Mus musculus Ubqln2, Ubiquilin-2 [Q9QZM0] (entries 1 to 189 of 379)

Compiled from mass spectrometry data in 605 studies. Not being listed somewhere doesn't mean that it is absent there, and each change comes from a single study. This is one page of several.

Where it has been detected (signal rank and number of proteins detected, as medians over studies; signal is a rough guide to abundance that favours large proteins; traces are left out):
- TtT/GF cells [rank 120 of 2000 (1 study)]
- Neuro-2a cells [rank 470 of 5200 (4 studies, 220 to 850)]
- tendon [rank 330 of 2300 (1 study)]
- neuroblastoma tumor [rank 630 of 8200 (2 studies, 590 to 660)]
- 3T3-L1 adipocytes [rank 420 of 3000 (1 study)]
- lung adenocarcinoma cells [rank 580 of 5500 (1 study)]
- head [rank 630 of 5800 (1 study)]
- inhibitory forebrain neurons [rank 520 of 3800 (1 study)]
- hippocampal CA pyramidal cell layer [rank 530 of 3800 (1 study)]
- mast cells [rank 720 of 6600 (1 study)]
- neural stem cells [rank 580 of 4000 (3 studies, 550 to 1400)]
- MPC3 cells [rank 480 of 2500 (1 study)]
- suprachiasmatic nucleus [rank 370 of 1500 (1 study)]
- cortical neurons [rank 690 of 5200 (8 studies, middle half 580 to 1000)]
- cortical cultures [rank 520 of 2700 (2 studies, 110 to 930)]
- Renca cells [rank 310 of 920 (1 study)]
- hypothalamus [rank 650 of 3900 (9 studies, middle half 490 to 770)]
- pancreatic cancer organoids [rank 750 of 5100 (1 study)]
- pancreatic cancer cells [rank 910 of 7100 (1 study)]
- C2C12 myoblasts [rank 450 of 1700 (1 study)]
- retinal progenitor cells [rank 770 of 4700 (1 study)]
- small cell lung cancer cells [rank 850 of 5700 (1 study)]
- mixed forebrain culture [rank 650 of 3300 (1 study)]
- spinal cord stem cell cultures [rank 790 of 4900 (1 study)]
- Pfa1 cells [rank 720 of 4100 (1 study)]
- pancreatic islets [rank 860 of 5700 (6 studies, 500 to 3300)]
- neural retina [rank 920 of 6200 (2 studies, 730 to 1100)]
- somites [rank 1000 of 7500 (1 study)]
- lung tumor [rank 800 of 4400 (1 study)]
- MIN6 cells [rank 910 of 5600 (2 studies, 690 to 1100)]
- corpus callosum [rank 880 of 5100 (2 studies, 560 to 1200)]
- forebrain excitatory neurons [rank 840 of 4700 (1 study)]
- renal proximal tubule cells [rank 560 of 2000 (1 study)]
- dentate gyrus granule cell layer [rank 760 of 3700 (1 study)]
- striatum [rank 920 of 5100 (9 studies, middle half 880 to 1300)]
- pancreatic epithelial cells [rank 950 of 5400 (1 study)]
- anterior presomitic mesoderm [rank 1100 of 7500 (1 study)]
- embryonic cerebral cortex [rank 1000 of 6200 (2 studies, 900 to 1200)]
- fibroblasts [rank 1100 of 6400 (2 studies, 740 to 1400)]
- hippocampal neurons [rank 1100 of 7300 (2 studies, 980 to 1300)]
- GT1-7 cells [rank 810 of 3700 (1 study)]
- cortex [rank 790 of 3400 (4 studies, 570 to 880)]
- cultured hippocampal neurons [rank 930 of 4400 (1 study)]
- spinal cord neural stem cells [rank 1000 of 5400 (1 study)]
- pancreatic beta cells [rank 730 of 2700 (2 studies, 340 to 1100)]
- posterior presomitic mesoderm [rank 1200 of 7400 (1 study)]
- LM3 cells [rank 1100 of 5800 (1 study)]
- large intestine [rank 1300 of 7300 (1 study)]
- hippocampus [rank 990 of 4200 (45 studies, middle half 780 to 1300)]
- dentate gyrus [rank 950 of 3800 (2 studies, 670 to 1200)]
- retina [rank 1000 of 4400 (13 studies, middle half 860 to 1200)]
- frontal cortex [rank 1100 of 5400 (2 studies, 1100 to 1200)]
- cortical cultures (Mus musculus with Human alphaherpesvirus 1) [rank 1000 of 4100 (1 study)]
- embryo head [rank 1400 of 7400 (1 study)]
- cortico-hippocampal neurons [rank 990 of 3800 (1 study)]
- neural progenitor cells [rank 780 of 2400 (3 studies, 420 to 890)]
- NIH-3T3 cells [rank 1100 of 4600 (8 studies, middle half 810 to 1300)]
- gonadal white adipocytes [rank 1400 of 7600 (1 study)]
- brain [rank 1100 of 4400 (43 studies, middle half 750 to 1300)]
- embryonic fibroblasts [rank 1100 of 4800 (26 studies, middle half 740 to 1400)]
- calvarial osteoblasts [rank 1100 of 4800 (1 study)]
- gonadal adipose tissue [rank 1300 of 6400 (1 study)]
- BMA3.1A7 cells [rank 1200 of 5500 (1 study)]
- ventral mesencephalon [rank 640 of 1500 (1 study)]
- NCU10K cells [rank 1000 of 3600 (1 study)]
- cerebral cortex [rank 1100 of 4400 (14 studies, middle half 680 to 1300)]
- medial forebrain bundle [rank 650 of 1500 (1 study)]
- prostate [rank 960 of 3100 (2 studies, 940 to 980)]
- forebrain [rank 1200 of 4700 (2 studies, 870 to 1500)]
- muscle satellite cells [rank 910 of 2700 (1 study)]
- cardiac outflow tract [rank 1400 of 6200 (1 study)]
- MutuDC cells [rank 1400 of 6400 (1 study)]
- cortical neurons (Mus musculus with West Nile virus) [rank 1200 of 4800 (1 study)]
- caudate putamen [rank 690 of 1500 (1 study)]
- peritoneal macrophages [rank 1500 of 6800 (1 study)]
- intestine [rank 1600 of 7600 (3 studies, 970 to 2000)]
- cultured microglia [rank 1500 of 7000 (1 study)]
- Hepa 1-6 cells [rank 1400 of 6100 (2 studies, 1400 to 1500)]
- stomach [rank 1600 of 7700 (3 studies, 1400 to 1700)]
- hematopoietic progenitor cells [rank 1500 of 6600 (1 study)]
- hepatoma cells [rank 1700 of 8600 (1 study)]
- spinal cord [rank 1100 of 3400 (4 studies, 800 to 2100)]
- granulosa cells [rank 1100 of 3200 (1 study)]
- skin [rank 1400 of 5500 (2 studies, 850 to 2000)]
- bEnd.3 cells [rank 1400 of 5300 (2 studies, 1100 to 1800)]
- cerebellum [rank 1200 of 3600 (11 studies, middle half 920 to 1400)]
- astrocytes [rank 1600 of 6800 (2 studies, 750 to 2500)]
- BV-2 cells [rank 1500 of 6100 (4 studies, 1300 to 2800)]
- olfactory bulb [rank 1200 of 3600 (3 studies, 780 to 1200)]
- reprogrammed hepatocytes [rank 1200 of 3800 (1 study)]
- fetal liver HSPCs [rank 1200 of 3800 (1 study)]
- testis [rank 1500 of 6200 (6 studies, 990 to 3600)]
- MEF cells [rank 1400 of 5100 (1 study)]
- pericytes [rank 1400 of 5000 (1 study)]
- Pfa1 embryonic fibroblasts [rank 880 of 1900 (1 study)]
- muscle stem cells [rank 1500 of 5900 (2 studies, 780 to 2300)]
- kidney glomerulus [rank 1900 of 8800 (1 study)]
- CD8+ T cells [rank 1700 of 6500 (10 studies, middle half 1200 to 2100)]
- lineage-negative bone marrow cells [rank 1300 of 4000 (1 study)]
- reticulocytes [rank 920 of 2000 (1 study)]
- brainstem [rank 1500 of 5000 (2 studies, 1000 to 1900)]
- morula [rank 1200 of 3300 (1 study)]
- thymus [rank 1800 of 7800 (3 studies, 1000 to 2000)]
- ventral tegmental area [rank 1200 of 3200 (1 study)]
- Ba/F3 cells [rank 1500 of 4900 (3 studies, 1100 to 1500)]
- CLU177 cells [rank 1400 of 4100 (1 study)]
- intestinal crypts [rank 1400 of 4100 (1 study)]
- blood progenitor cells [rank 2000 of 8300 (1 study)]
- cerebrospinal fluid [rank 970 of 2000 (2 studies, 640 to 1300)]
- Hoxb8-derived macrophages [rank 1600 of 5100 (2 studies, 1300 to 1900)]
- mammary tumor cells [rank 1200 of 2800 (2 studies, 660 to 1800)]
- spleen T cells [rank 1300 of 3300 (1 study)]
- neocortex [rank 1700 of 5100 (1 study)]
- CT26 cells [rank 1100 of 2100 (1 study)]
- midbrain [rank 1700 of 5100 (1 study)]
- pulmonary artery smooth muscle cells [rank 1100 of 2200 (1 study)]
- cortical thymic epithelial cells [rank 1300 of 2900 (1 study)]
- thalamus [rank 1700 of 5200 (2 studies, 750 to 2700)]
- subcutaneous white adipose tissue [rank 1900 of 6100 (3 studies, 1200 to 2300)]
- iKras PDAC cells [rank 1700 of 5100 (1 study)]
- macrophages [rank 1800 of 5500 (2 studies, 1700 to 1900)]
- tail tendon [rank 1200 of 2300 (1 study)]
- ML-1 cells [rank 2000 of 7000 (1 study)]
- medial prefrontal cortex [rank 1200 of 2400 (1 study)]
- cochlea [rank 880 of 1300 (1 study)]
- RAW264.7 cells [rank 1800 of 5100 (4 studies, 1300 to 2700)]
- prefrontal cortex [rank 1900 of 5600 (4 studies, 750 to 3300)]
- nucleus accumbens [rank 1100 of 1900 (3 studies, 580 to 2000)]
- microglia [rank 2000 of 6300 (5 studies, 1300 to 2600)]
- bone marrow pro/pre-B cells [rank 1600 of 4200 (1 study)]
- femur [rank 2000 of 6200 (1 study)]
- RAW264.7 cells (Mus musculus with Streptococcus suis) [rank 1400 of 2800 (1 study)]
- peripheral nerve [rank 1400 of 2900 (1 study)]
- naive CD4+ T cells [rank 1200 of 2300 (2 studies, 530 to 2000)]
- B cells [rank 2100 of 6800 (2 studies, 2000 to 2300)]
- cytotoxic T cells [rank 2100 of 6600 (5 studies, 2000 to 2800)]
- embryo [rank 1900 of 5400 (2 studies, 710 to 3200)]
- colon [rank 2000 of 5700 (6 studies, 1300 to 2900)]
- activated B cells [rank 2300 of 7800 (2 studies, 2200 to 2500)]
- spleen [rank 2200 of 6600 (11 studies, middle half 1800 to 2400)]
- J774A.1 cells [rank 2100 of 5900 (1 study)]
- Hoxb8 progenitor cells [rank 1800 of 4800 (1 study)]
- right atrium [rank 2000 of 5500 (1 study)]
- pre-B cells [rank 1500 of 3000 (2 studies, 1300 to 1700)]
- dorsal root ganglion [rank 2400 of 7900 (3 studies, 1600 to 2500)]
- left atrium [rank 2000 of 5500 (1 study)]
- epididymal white adipose tissue [rank 1900 of 4800 (5 studies, 1200 to 3100)]
- ovary [rank 2300 of 6900 (2 studies, 2100 to 2500)]
- bone marrow-derived dendritic cells [rank 1600 of 3200 (1 study)]
- brain endothelial cells [rank 2100 of 5500 (3 studies, 1400 to 4100)]
- lung [rank 2200 of 6300 (15 studies, middle half 1800 to 2500)]
- motor cortex [rank 1300 of 2100 (1 study)]
- bone marrow monocytes [rank 1800 of 4100 (1 study)]
- γδT17 cells [rank 2200 of 6100 (1 study)]
- bone marrow-derived macrophages [rank 2100 of 5600 (10 studies, middle half 1600 to 2900)]
- embryonic stem cells [rank 2000 of 5000 (23 studies, middle half 1500 to 2300)]
- kidney abscess (Mus musculus with Staphylococcus aureus) [rank 1300 of 2100 (1 study)]
- Th2 cells [rank 2400 of 7200 (2 studies, 2100 to 2700)]
- 1-cell embryo [rank 1400 of 2500 (1 study)]
- small intestine [rank 2200 of 6000 (2 studies, 1300 to 3100)]
- AML12 cells [rank 2100 of 5600 (2 studies, 2000 to 2300)]
- osteoclasts [rank 1700 of 3400 (1 study)]
- blastocyst [rank 1900 of 4300 (2 studies, 1100 to 2700)]
- forearm bone [rank 2300 of 6400 (1 study)]
- peritoneal mast cells [rank 2000 of 4700 (1 study)]
- 4-cell embryo [rank 1300 of 2000 (1 study)]
- ileum [rank 1800 of 3800 (2 studies, 1100 to 2600)]
- 2-cell embryo [rank 1400 of 2200 (1 study)]
- CD4+ T cells [rank 2400 of 6600 (8 studies, middle half 1600 to 3000)]
- heart [rank 2000 of 4700 (20 studies, middle half 1700 to 2800)]
- podocytes [rank 2600 of 7400 (1 study)]
- cecum [rank 2000 of 4200 (1 study)]
- distal colon [rank 2300 of 6000 (1 study)]
- AML cells [rank 2300 of 5600 (1 study)]
- pelvis [rank 2400 of 6100 (1 study)]
- back skin [rank 1800 of 3600 (1 study)]
- jejunum [rank 2200 of 5400 (3 studies, 1400 to 3900)]
- pancreas [rank 2600 of 7400 (2 studies, 1900 to 3300)]
- gastruloids [rank 2200 of 5000 (1 study)]
- primary myoblasts [rank 2200 of 5000 (2 studies, 2000 to 2400)]
- splenic red pulp macrophages [rank 2500 of 6400 (1 study)]
- activated T cells [rank 1500 of 2300 (1 study)]
- visceral adipose tissue [rank 2500 of 6300 (2 studies, 1400 to 3500)]
- glomeruli [rank 3100 of 9700 (1 study)]
- proximal colon [rank 2400 of 5900 (1 study)]
- IMG microglial cells [rank 2700 of 7700 (2 studies, 2300 to 3100)]
- aorta [rank 2000 of 4200 (2 studies, 1900 to 2200)]
- 8-cell embryo [rank 1500 of 2400 (1 study)]
- liver sinusoidal endothelial cells [rank 2500 of 6500 (1 study)]